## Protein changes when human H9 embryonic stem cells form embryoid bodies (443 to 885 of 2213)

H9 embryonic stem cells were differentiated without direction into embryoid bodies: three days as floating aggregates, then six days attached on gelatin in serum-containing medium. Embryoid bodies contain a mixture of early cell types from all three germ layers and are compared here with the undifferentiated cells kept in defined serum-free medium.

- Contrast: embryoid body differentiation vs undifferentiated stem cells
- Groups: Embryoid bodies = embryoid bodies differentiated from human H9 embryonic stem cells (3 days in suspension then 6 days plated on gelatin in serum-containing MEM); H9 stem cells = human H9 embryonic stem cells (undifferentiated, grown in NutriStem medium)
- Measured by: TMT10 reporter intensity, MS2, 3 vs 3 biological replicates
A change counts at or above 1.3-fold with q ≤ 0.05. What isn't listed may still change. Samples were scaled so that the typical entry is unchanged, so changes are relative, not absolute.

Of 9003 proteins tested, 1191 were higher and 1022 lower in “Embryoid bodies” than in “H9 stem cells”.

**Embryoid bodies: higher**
THBS3 [P49746]: 2×, 3/3 agree; CPS1 [P31327]: 2×, 3/3 agree; ABAT [P80404]: 2×, 3/3 agree; DPYSL5 [Q9BPU6]: 2×, 3/3 agree; ZC3HAV1L [Q96H79]: 2×, 3/3 agree; BEND5 [Q7L4P6]: 2×, 3/3 agree; ZFHX4 [Q86UP3]: 2×, 3/3 agree; MED12L [Q86YW9]: 2×, 3/3 agree; LRATD2 [Q96KN1]: 2×, 3/3 agree; ZNF664 [Q8N3J9]: 2×, 3/3 agree; LNPEP [Q9UIQ6]: 1.9×, 3/3 agree; FLRT2 [O43155]: 1.9×, 3/3 agree; FHL1 [Q5JXI8]: 1.9×, 3/3 agree; ISYNA1 [Q9NPH2]: 1.9×, 3/3 agree; SUCO [Q9UBS9]: 1.9×, 3/3 agree.
RILPL1 [Q5EBL4]: 1.9×, 3/3 agree; EGLN1 [Q9GZT9]: 1.9×, 3/3 agree; LOXL1 [Q08397]: 1.9×, 3/3 agree; PTMS [P20962]: 1.9×, 3/3 agree; SYT7 [O43581]: 1.9×, 3/3 agree; MSI1 [O43347]: 1.9×, 3/3 agree; DGLUCY [Q7Z3D6]: 1.9×, 3/3 agree; OPTC [Q9UBM4]: 1.9×, 3/3 agree; DDAH2 [O95865]: 1.9×, 3/3 agree; ZNF185 [O15231]: 1.9×, 3/3 agree; NLGN2 [Q8NFZ4]: 1.9×, 3/3 agree; HMGB2 [P26583]: 1.9×, 3/3 agree; ACBD7 [Q8N6N7]: 1.9×, 3/3 agree; ACTA2 [P62736]: 1.9×, 3/3 agree; LMOD1 [P29536]: 1.9×, 3/3 agree.
RAI1 [Q7Z5J4]: 1.9×, 3/3 agree; PALM [O75781]: 1.9×, 3/3 agree; H3-7 [Q5TEC6]: 1.9×, 3/3 agree; PARD3B [Q8TEW8]: 1.9×, 3/3 agree; FIGNL2 [A6NMB9]: 1.9×, 3/3 agree; SPON1 [Q9HCB6]: 1.9×, 3/3 agree; NAGA [P17050]: 1.9×, 3/3 agree; GSTM3 [P21266]: 1.9×, 3/3 agree; ALDH1A1 [P00352]: 1.9×, 3/3 agree; LTBP2 [Q14767]: 1.9×, 3/3 agree; ITGAV [P06756]: 1.9×, 3/3 agree; ARNT2 [Q9HBZ2]: 1.9×, 3/3 agree; ACYP1 [P07311]: 1.9×, 3/3 agree; CRYL1 [Q9Y2S2]: 1.9×, 3/3 agree; MAPT [P10636]: 1.9×, 3/3 agree.
ANP32B [Q92688]: 1.9×, 3/3 agree; ZNF703 [Q9H7S9]: 1.9×, 3/3 agree; CAMK1D [Q8IU85]: 1.9×, 3/3 agree; BBS1 [Q8NFJ9]: 1.9×, 3/3 agree; RNASET2 [O00584]: 1.9×, 3/3 agree; CRISPLD2 [Q9H0B8]: 1.9×, 3/3 agree; TAGLN2 [P37802]: 1.9×, 3/3 agree; THBS4 [P35443]: 1.9×, 3/3 agree; BGN [P21810]: 1.9×, 3/3 agree; FST [P19883]: 1.9×, 3/3 agree; EFHD1 [Q9BUP0]: 1.9×, 3/3 agree; COL18A1 [P39060]: 1.9×, 3/3 agree; SYTL2 [Q9HCH5]: 1.9×, 3/3 agree; SLCO2A1 [Q92959]: 1.9×, 3/3 agree; LNPK [Q9C0E8]: 1.9×, 3/3 agree.
COL11A1 [P12107]: 1.9×, 3/3 agree; ASAH1 [Q13510]: 1.9×, 3/3 agree; H1-2 [P16403]: 1.9×, 3/3 agree; CDH20 [Q9HBT6]: 1.9×, 3/3 agree; FKBP7 [Q9Y680]: 1.9×, 3/3 agree; MYL9 [P24844]: 1.9×, 3/3 agree; SMYD2 [Q9NRG4]: 1.9×, 3/3 agree; DPP7 [Q9UHL4]: 1.9×, 3/3 agree; HS6ST2 [Q96MM7]: 1.9×, 3/3 agree; FABP7 [O15540]: 1.9×, 3/3 agree; IGF1R [P08069]: 1.8×, 3/3 agree; INPP5F [Q9Y2H2]: 1.8×, 3/3 agree; APBA1 [Q02410]: 1.8×, 3/3 agree; CTSB [P07858]: 1.8×, 3/3 agree; NAP1L5 [Q96NT1]: 1.8×, 3/3 agree.
COTL1 [Q14019]: 1.8×, 3/3 agree; PTX3 [P26022]: 1.8×, 3/3 agree; TBX2 [Q13207]: 1.8×, 3/3 agree; RPS6KA3 [P51812]: 1.8×, 3/3 agree; TMEM263 [Q8WUH6]: 1.8×, 3/3 agree; SORCS2 [Q96PQ0]: 1.8×, 3/3 agree; NELL2 [Q99435]: 1.8×, 3/3 agree; PDE7A [Q13946]: 1.8×, 3/3 agree; PDLIM5 [Q96HC4]: 1.8×, 3/3 agree; CLGN [O14967]: 1.8×, 3/3 agree; GSTA4 [O15217]: 1.8×, 3/3 agree; CDON [Q4KMG0]: 1.8×, 3/3 agree; HTRA1 [Q92743]: 1.8×, 3/3 agree; SDK1 [Q7Z5N4]: 1.8×, 3/3 agree; SLC16A3 [O15427]: 1.8×, 3/3 agree.
ZNF503 [Q96F45]: 1.8×, 3/3 agree; TBX3 [O15119]: 1.8×, 3/3 agree; CLSTN1 [O94985]: 1.8×, 3/3 agree; JAM2 [P57087]: 1.8×, 3/3 agree; LIN54 [Q6MZP7]: 1.8×, 3/3 agree; GLI3 [P10071]: 1.8×, 3/3 agree; LIMCH1 [Q9UPQ0]: 1.8×, 3/3 agree; RELN [P78509]: 1.8×, 3/3 agree; NMT2 [O60551]: 1.8×, 3/3 agree; NID2 [Q14112]: 1.8×, 3/3 agree; MAP7D2 [Q96T17]: 1.8×, 3/3 agree; FSD1L [Q9BXM9]: 1.8×, 3/3 agree; BBS5 [Q8N3I7]: 1.8×, 3/3 agree; PAMR1 [Q6UXH9]: 1.8×, 3/3 agree; CASZ1 [Q86V15]: 1.8×, 3/3 agree.
PGAP1 [Q75T13]: 1.8×, 3/3 agree; S100A3 [P33764]: 1.8×, 3/3 agree; JAG1 [P78504]: 1.8×, 3/3 agree; DDHD2 [O94830]: 1.8×, 3/3 agree; DCBLD2 [Q96PD2]: 1.8×, 3/3 agree; SPIN3 [Q5JUX0]: 1.8×, 3/3 agree; SCRN3 [Q0VDG4]: 1.8×, 3/3 agree; DCN [P07585]: 1.8×, 3/3 agree; LRRC57 [Q8N9N7]: 1.8×, 3/3 agree; NEBL [O76041]: 1.8×, 3/3 agree; FN1 [P02751]: 1.8×, 3/3 agree; CAP2 [P40123]: 1.8×, 3/3 agree; GNS [P15586]: 1.8×, 3/3 agree; PLOD2 [O00469]: 1.8×, 3/3 agree; ELAPOR2 [A8MWY0]: 1.8×, 3/3 agree.
AHNAK [Q09666]: 1.8×, 3/3 agree; AKT3 [Q9Y243]: 1.8×, 3/3 agree; SERAC1 [Q96JX3]: 1.8×, 3/3 agree; HEPH [Q9BQS7]: 1.7×, 3/3 agree; MAPK10 [A0A286YEQ0]: 1.7×, 3/3 agree; HYI [Q5T013]: 1.7×, 3/3 agree; ACTN4 [K7EJH8]: 1.7×, 3/3 agree; SMARCD3 [Q6STE5]: 1.7×, 3/3 agree; FOXP1 [Q9H334]: 1.7×, 3/3 agree; SH3BGRL2 [Q9UJC5]: 1.7×, 3/3 agree; CTSZ [Q9UBR2]: 1.7×, 3/3 agree; SEPTIN5 [Q99719]: 1.7×, 3/3 agree; PLTP [P55058]: 1.7×, 3/3 agree; NRCAM [Q92823]: 1.7×, 3/3 agree; SGSH [P51688]: 1.7×, 3/3 agree.
MAPK12 [P53778]: 1.7×, 3/3 agree; SCAMP4 [Q969E2]: 1.7×, 3/3 agree; DMD [P11532]: 1.7×, 3/3 agree; NFKB2 [Q00653]: 1.7×, 3/3 agree; SCAPER [Q9BY12]: 1.7×, 3/3 agree; GAA [P10253]: 1.7×, 3/3 agree; ALDH6A1 [Q02252]: 1.7×, 3/3 agree; TCEAL3/TCEAL6 [Q969E4]: 1.7×, 3/3 agree; PCDHGB6/PCDHGB3 [Q9Y5F9]: 1.7×, 3/3 agree; MXRA5 [Q9NR99]: 1.7×, 3/3 agree; ARRB1 [P49407]: 1.7×, 3/3 agree; OSCP1 [Q8WVF1]: 1.7×, 3/3 agree; BNIP3 [Q12983]: 1.7×, 3/3 agree; VCAN [P13611]: 1.7×, 3/3 agree; COL16A1 [Q07092]: 1.7×, 3/3 agree.
FAS [P25445]: 1.7×, 3/3 agree; ARHGDIB [P52566]: 1.7×, 3/3 agree; ABLIM1 [O14639]: 1.7×, 3/3 agree; PM20D2 [Q8IYS1]: 1.7×, 3/3 agree; CHD3 [Q12873]: 1.7×, 3/3 agree; NNT [Q13423]: 1.7×, 3/3 agree; ZNF385A [Q96PM9]: 1.7×, 3/3 agree; SORCS1 [Q8WY21]: 1.7×, 3/3 agree; TRPC4 [Q9UBN4]: 1.7×, 3/3 agree; GSTP1 [P09211]: 1.7×, 3/3 agree; GSTM1 [P09488]: 1.7×, 3/3 agree; PRKG1 [Q13976]: 1.7×, 3/3 agree; SLIT2 [O94813]: 1.7×, 3/3 agree; CRBN [Q96SW2]: 1.7×, 3/3 agree; PRMT2 [P55345]: 1.7×, 3/3 agree.
DOCK9 [A0A088AWN3]: 1.7×, 3/3 agree; COL4A6 [Q14031]: 1.7×, 3/3 agree; CIBAR1 [A1XBS5]: 1.7×, 3/3 agree; PLEKHG1 [Q9ULL1]: 1.7×, 3/3 agree; NME7 [Q9Y5B8]: 1.7×, 3/3 agree; CENPV [Q7Z7K6]: 1.7×, 3/3 agree; WFIKKN1 [Q96NZ8]: 1.7×, 3/3 agree; COLEC12 [Q5KU26]: 1.7×, 3/3 agree; TTC33 [Q6PID6]: 1.7×, 3/3 agree; C5orf24 [Q7Z6I8]: 1.7×, 3/3 agree; PRAF2 [O60831]: 1.7×, 3/3 agree; SUN2 [Q9UH99]: 1.7×, 3/3 agree; PRSS23 [O95084]: 1.7×, 3/3 agree; RFX5 [P48382]: 1.7×, 3/3 agree; CLU [P10909]: 1.7×, 3/3 agree.
DUSP3 [P51452]: 1.7×, 3/3 agree; HSDL1 [Q3SXM5]: 1.7×, 3/3 agree; RCN1 [Q15293]: 1.7×, 3/3 agree; RPS6KA5 [O75582]: 1.7×, 3/3 agree; HDAC8 [A0A3B3ISS7]: 1.7×, 3/3 agree; JAM3 [Q9BX67]: 1.7×, 3/3 agree; SELENBP1 [Q13228]: 1.7×, 3/3 agree; COCH [O43405]: 1.7×, 3/3 agree; CRELD1 [Q96HD1]: 1.7×, 3/3 agree; PRDX6 [P30041]: 1.7×, 3/3 agree; MACROD1 [Q9BQ69]: 1.7×, 3/3 agree; NOG [Q13253]: 1.7×, 3/3 agree; FILIP1 [Q7Z7B0]: 1.7×, 3/3 agree; SLC1A4 [P43007]: 1.7×, 3/3 agree; TOB2 [Q14106]: 1.7×, 3/3 agree.
EPHA7 [Q15375]: 1.7×, 3/3 agree; NHLRC2 [Q8NBF2]: 1.7×, 3/3 agree; VAMP5 [O95183]: 1.7×, 3/3 agree; SLITRK5/SLITRK6 [O94991]: 1.7×, 3/3 agree; XPA [P23025]: 1.7×, 3/3 agree; KDM3A [Q9Y4C1]: 1.7×, 3/3 agree; LSAMP [Q13449]: 1.6×, 3/3 agree; FKBP9 [O95302]: 1.6×, 3/3 agree; TMLHE [Q9NVH6]: 1.6×, 3/3 agree; TOM1L2 [Q6ZVM7]: 1.6×, 3/3 agree; LEFTY2 [O00292]: 1.6×, 3/3 agree; LBR [Q14739]: 1.6×, 3/3 agree; LHPP [Q9H008]: 1.6×, 3/3 agree; TCEAL7 [Q9BRU2]: 1.6×, 3/3 agree; FOXP4 [Q8IVH2]: 1.6×, 3/3 agree.
ARL2BP [Q9Y2Y0]: 1.6×, 3/3 agree; CHRDL1 [Q9BU40]: 1.6×, 3/3 agree; CTNND2 [Q9UQB3]: 1.6×, 3/3 agree; CCND2 [P30279]: 1.6×, 3/3 agree; PDK1 [Q15118]: 1.6×, 3/3 agree; SCARB2 [Q14108]: 1.6×, 3/3 agree; FUT11 [Q495W5]: 1.6×, 3/3 agree; SNX30 [Q5VWJ9]: 1.6×, 3/3 agree; GPX7 [Q96SL4]: 1.6×, 3/3 agree; AASDH [Q4L235]: 1.6×, 3/3 agree; PBX3 [P40426]: 1.6×, 3/3 agree; CD99 [P14209]: 1.6×, 3/3 agree.

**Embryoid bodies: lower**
EEIG1 [Q5T9C2]: 1.7×, 3/3 agree; UCK2 [Q9BZX2]: 1.7×, 3/3 agree; AURKA [O14965]: 1.7×, 3/3 agree; KIF5A [Q12840]: 1.7×, 3/3 agree; CEBPZ [Q03701]: 1.7×, 3/3 agree; WDR62 [O43379]: 1.7×, 3/3 agree; DNAJB5 [O75953]: 1.7×, 3/3 agree; AP1M2 [Q9Y6Q5]: 1.7×, 3/3 agree; ACLY [P53396]: 1.7×, 3/3 agree; ZC4H2 [Q9NQZ6]: 1.7×, 3/3 agree; CBFA2T2 [O43439]: 1.7×, 3/3 agree; AMMECR1 [Q9Y4X0]: 1.6×, 3/3 agree; FLVCR1 [Q9Y5Y0]: 1.6×, 3/3 agree; BAG2 [O95816]: 1.6×, 3/3 agree; ZNF217 [O75362]: 1.6×, 3/3 agree; REXO2 [Q9Y3B8]: 1.6×, 3/3 agree; ZFAND6 [Q6FIF0]: 1.6×, 3/3 agree; ID1 [P41134]: 1.6×, 3/3 agree; ACSL4 [O60488]: 1.6×, 3/3 agree; ENPP1 [P22413]: 1.6×, 3/3 agree; MON1A [Q86VX9]: 1.6×, 3/3 agree; MCL1 [Q07820]: 1.6×, 3/3 agree; SORL1 [Q92673]: 1.6×, 3/3 agree; RSL24D1 [Q9UHA3]: 1.6×, 3/3 agree; RAD51 [Q06609]: 1.6×, 3/3 agree; BNC2 [Q6ZN30]: 1.6×, 3/3 agree; AKAP1 [Q92667]: 1.6×, 3/3 agree; ELOVL6 [Q9H5J4]: 1.6×, 3/3 agree; GALNT7 [Q86SF2]: 1.6×, 3/3 agree; MTHFD2 [P13995]: 1.6×, 3/3 agree.
AEN [Q8WTP8]: 1.6×, 3/3 agree; SYN2 [Q92777]: 1.6×, 3/3 agree; DUT [P33316]: 1.6×, 3/3 agree; FASN [P49327]: 1.6×, 3/3 agree; LARGE2 [Q8N3Y3]: 1.6×, 3/3 agree; DAPK1 [P53355]: 1.6×, 3/3 agree; ARHGEF9 [A0A1B0GV82]: 1.6×, 3/3 agree; GRSF1 [Q12849]: 1.6×, 3/3 agree; FBXL6 [Q8N531]: 1.6×, 3/3 agree; NFATC2IP [Q8NCF5]: 1.6×, 3/3 agree; NUFIP2 [Q7Z417]: 1.6×, 3/3 agree; NCDN [Q9UBB6]: 1.6×, 3/3 agree; GCLM [P48507]: 1.6×, 3/3 agree; RAB15 [P59190]: 1.6×, 3/3 agree; GNG3 [P63215]: 1.6×, 3/3 agree; SNRK [Q9NRH2]: 1.6×, 3/3 agree; ZC3HAV1 [Q7Z2W4]: 1.6×, 3/3 agree; RFX7 [Q2KHR2]: 1.6×, 3/3 agree; ZFAND5 [O76080]: 1.6×, 3/3 agree; TPST2 [O60704]: 1.6×, 3/3 agree; GALNT3 [Q14435]: 1.6×, 3/3 agree; MIS18A [Q9NYP9]: 1.6×, 3/3 agree; NIP7 [Q9Y221]: 1.6×, 3/3 agree; SNUPN [O95149]: 1.6×, 3/3 agree; ZNF552 [Q9H707]: 1.6×, 3/3 agree; G3BP1 [Q13283]: 1.6×, 3/3 agree; DHX29 [Q7Z478]: 1.6×, 3/3 agree; IDH1 [O75874]: 1.6×, 3/3 agree; CYB5A [P00167]: 1.6×, 3/3 agree; GINM1 [Q9NU53]: 1.6×, 3/3 agree.
HMOX1 [P09601]: 1.6×, 3/3 agree; KLHL7 [Q8IXQ5]: 1.6×, 3/3 agree; AAMP [Q13685]: 1.6×, 3/3 agree; PALM3 [A6NDB9]: 1.6×, 3/3 agree; TNIK [Q9UKE5]: 1.6×, 3/3 agree; KCNK5 [O95279]: 1.6×, 3/3 agree; TARBP1 [Q13395]: 1.6×, 3/3 agree; PRUNE2 [Q8WUY3]: 1.6×, 3/3 agree; NLGN4X/NLGN4Y [Q8N0W4]: 1.6×, 3/3 agree; BTF3 [P20290]: 1.6×, 3/3 agree; AK6 [Q9Y3D8]: 1.6×, 3/3 agree; GLUL [P15104]: 1.6×, 3/3 agree; FAM83D [Q9H4H8]: 1.6×, 3/3 agree; C1GALT1 [Q9NS00]: 1.6×, 3/3 agree; RAB19 [A4D1S5]: 1.6×, 3/3 agree; TK1 [P04183]: 1.6×, 3/3 agree; GRPR [P30550]: 1.6×, 3/3 agree; GPT2 [Q8TD30]: 1.6×, 3/3 agree; NUFIP1 [Q9UHK0]: 1.6×, 3/3 agree; CCNB2 [O95067]: 1.6×, 3/3 agree; DDX24 [Q9GZR7]: 1.6×, 3/3 agree; NOP53 [Q9NZM5]: 1.6×, 3/3 agree; HECTD1 [Q9ULT8]: 1.6×, 3/3 agree; RIOK2 [Q9BVS4]: 1.6×, 3/3 agree; PSME3 [P61289]: 1.6×, 3/3 agree; YBX3 [P16989]: 1.6×, 3/3 agree; KIF20B [Q96Q89]: 1.6×, 3/3 agree; PDCD2L [Q9BRP1]: 1.6×, 3/3 agree; ZNF525 [Q8N782]: 1.6×, 3/3 agree; UBAP2 [Q5T6F2]: 1.6×, 3/3 agree.
SPOP [O43791]: 1.6×, 3/3 agree; IGSF1 [Q8N6C5]: 1.6×, 3/3 agree; NOA1 [Q8NC60]: 1.6×, 3/3 agree; LTV1 [Q96GA3]: 1.6×, 3/3 agree; ASS1 [P00966]: 1.6×, 3/3 agree; CAPRIN1 [Q14444]: 1.6×, 3/3 agree; DTL [Q9NZJ0]: 1.6×, 3/3 agree; OAT [P04181]: 1.6×, 3/3 agree; MFGE8 [Q08431]: 1.6×, 3/3 agree; ISG20L2 [Q9H9L3]: 1.6×, 3/3 agree; H7C0C1 (ATP synthase peripheral stalk subunit OSCP, mitochondrial): 1.6×, 3/3 agree; IGSF8 [Q969P0]: 1.6×, 3/3 agree; ZNHIT3 [Q15649]: 1.6×, 3/3 agree; MLLT11 [Q13015]: 1.6×, 3/3 agree; SDHAF3 [Q9NRP4]: 1.5×, 3/3 agree; PIR [O00625]: 1.5×, 3/3 agree; CARMIL1 [Q5VZK9]: 1.5×, 3/3 agree; ZNF106 [Q9H2Y7]: 1.5×, 3/3 agree; KIF21B [O75037]: 1.5×, 3/3 agree; SLC5A6 [Q9Y289]: 1.5×, 3/3 agree; ZNF622 [Q969S3]: 1.5×, 3/3 agree; SLC25A29 [Q8N8R3]: 1.5×, 3/3 agree; RAD18 [Q9NS91]: 1.5×, 3/3 agree; NXPE3 [Q969Y0]: 1.5×, 3/3 agree; GSDMD [P57764]: 1.5×, 3/3 agree; MIS18BP1 [Q6P0N0]: 1.5×, 3/3 agree; DES [P17661]: 1.5×, 3/3 agree; SLC39A1 [Q9NY26]: 1.5×, 3/3 agree; BIRC5 [O15392]: 1.5×, 3/3 agree; GOLPH3L [Q9H4A5]: 1.5×, 3/3 agree.
DGCR6/DGCR6L [Q14129]: 1.5×, 3/3 agree; LARP4 [Q71RC2]: 1.5×, 3/3 agree; PABPC4L [P0CB38]: 1.5×, 3/3 agree; ITGB5 [P18084]: 1.5×, 3/3 agree; RAB34 [Q9BZG1]: 1.5×, 3/3 agree; CDCA7 [Q9BWT1]: 1.5×, 3/3 agree; ADAMTS4 [O75173]: 1.5×, 3/3 agree; NOB1 [Q9ULX3]: 1.5×, 3/3 agree; JPH4 [Q96JJ6]: 1.5×, 3/3 agree; ZIC3/ZIC1 [O60481]: 1.5×, 3/3 agree; COX18 [Q8N8Q8]: 1.5×, 3/3 agree; PRORP [O15091]: 1.5×, 3/3 agree; GNL2 [Q13823]: 1.5×, 3/3 agree; DLGAP5 [Q15398]: 1.5×, 3/3 agree; HMGCR [P04035]: 1.5×, 3/3 agree; HLA-C [P10321]: 1.5×, 3/3 agree; DCUN1D5 [Q9BTE7]: 1.5×, 3/3 agree; LIN7A [O14910]: 1.5×, 3/3 agree; ZNF90 [Q03938]: 1.5×, 3/3 agree; SEZ6L2 [Q6UXD5]: 1.5×, 3/3 agree; AURKB [Q96GD4]: 1.5×, 3/3 agree; TXNDC9 [O14530]: 1.5×, 3/3 agree; CYCS [P99999]: 1.5×, 3/3 agree; TTC1 [Q99614]: 1.5×, 3/3 agree; ANKRD10 [Q9NXR5]: 1.5×, 3/3 agree; VAMP8 [Q9BV40]: 1.5×, 3/3 agree; LIPA [P38571]: 1.5×, 3/3 agree; STARD4 [Q96DR4]: 1.5×, 3/3 agree; PIGG [Q5H8A4]: 1.5×, 3/3 agree; RASGRP2 [Q7LDG7]: 1.5×, 3/3 agree.
KIF11 [P52732]: 1.5×, 3/3 agree; YARS1 [P54577]: 1.5×, 3/3 agree; CLPTM1 [O96005]: 1.5×, 3/3 agree; SLC35A2 [P78381]: 1.5×, 3/3 agree; MB21D2 [Q8IYB1]: 1.5×, 3/3 agree; MTARC2 [Q969Z3]: 1.5×, 3/3 agree; BUB1B [O60566]: 1.5×, 3/3 agree; NCOA4 [Q13772]: 1.5×, 3/3 agree; ZNF625 [Q96I27]: 1.5×, 3/3 agree; MRFAP1 [Q9Y605]: 1.5×, 3/3 agree; METTL5 [Q9NRN9]: 1.5×, 3/3 agree; TMX2 [Q9Y320]: 1.5×, 3/3 agree; MT1X [P80297]: 1.5×, 3/3 agree; CHAC2 [Q8WUX2]: 1.5×, 3/3 agree; GDF3 [Q9NR23]: 1.5×, 3/3 agree; SKA2 [Q8WVK7]: 1.5×, 3/3 agree; ABHD17B [Q5VST6]: 1.5×, 3/3 agree; SCNN1A [P37088]: 1.5×, 3/3 agree; RABAC1 [Q9UI14]: 1.5×, 3/3 agree; AKT1S1 [Q96B36]: 1.5×, 3/3 agree; SQSTM1 [Q13501]: 1.5×, 3/3 agree; QSER1 [Q2KHR3]: 1.5×, 3/3 agree; STARD7 [Q9NQZ5]: 1.5×, 3/3 agree; ACBD6 [Q9BR61]: 1.5×, 3/3 agree; PWWP2A [Q96N64]: 1.5×, 3/3 agree; CDCP1 [Q9H5V8]: 1.5×, 3/3 agree; KEAP1 [Q14145]: 1.5×, 3/3 agree; PRICKLE1 [Q96MT3]: 1.5×, 3/3 agree; RPL34 [P49207]: 1.5×, 3/3 agree; ALAS1 [P13196]: 1.5×, 3/3 agree.
AIFM2 [Q9BRQ8]: 1.5×, 3/3 agree; NSA2 [O95478]: 1.5×, 3/3 agree; ZNF775 [Q96BV0]: 1.5×, 3/3 agree; SLC3A2 [P08195]: 1.5×, 3/3 agree; SEC24D [O94855]: 1.5×, 3/3 agree; SIRT1 [Q96EB6]: 1.5×, 3/3 agree; EIF4A1 [P60842]: 1.5×, 3/3 agree; RTKN [Q9BST9]: 1.5×, 3/3 agree; ETNK1 [Q9HBU6]: 1.5×, 3/3 agree; NOP2 [P46087]: 1.5×, 3/3 agree; SEMA4B [Q9NPR2]: 1.5×, 3/3 agree; VIL1 [P09327]: 1.5×, 3/3 agree; RARRES2 [Q99969]: 1.5×, 3/3 agree; GART [P22102]: 1.5×, 3/3 agree; THY1 [P04216]: 1.5×, 3/3 agree; NRDC [O43847]: 1.5×, 3/3 agree; SFRP1 [Q8N474]: 1.5×, 3/3 agree; DNAJC7 [Q99615]: 1.5×, 3/3 agree; MRPS2 [Q9Y399]: 1.5×, 3/3 agree; MTHFD1L [Q6UB35]: 1.5×, 3/3 agree; PDXDC1 [Q6P996]: 1.5×, 3/3 agree; CNTN1 [Q12860]: 1.5×, 3/3 agree; TUSC3 [Q13454]: 1.5×, 3/3 agree; TJP2 [Q9UDY2]: 1.5×, 3/3 agree; COA1 [Q9GZY4]: 1.5×, 3/3 agree; ECD [O95905]: 1.5×, 3/3 agree; KLHDC3 [Q9BQ90]: 1.5×, 3/3 agree; OIP5 [O43482]: 1.5×, 3/3 agree; ARFIP2 [P53365]: 1.5×, 3/3 agree; POP7 [O75817]: 1.5×, 3/3 agree.
CDCA5 [Q96FF9]: 1.5×, 3/3 agree; THEMIS2 [Q5TEJ8]: 1.5×, 3/3 agree; ARHGEF16 [Q5VV41]: 1.5×, 3/3 agree; BOP1 [Q14137]: 1.5×, 3/3 agree; PLCB3 [Q01970]: 1.5×, 3/3 agree; FGD4 [Q96M96]: 1.5×, 3/3 agree; ASF1B [Q9NVP2]: 1.5×, 3/3 agree; GMDS [O60547]: 1.5×, 3/3 agree; NOSIP [A0A075B6F9]: 1.5×, 3/3 agree; ATP1B3 [P54709]: 1.5×, 3/3 agree; SERF2 [P84101]: 1.5×, 3/3 agree.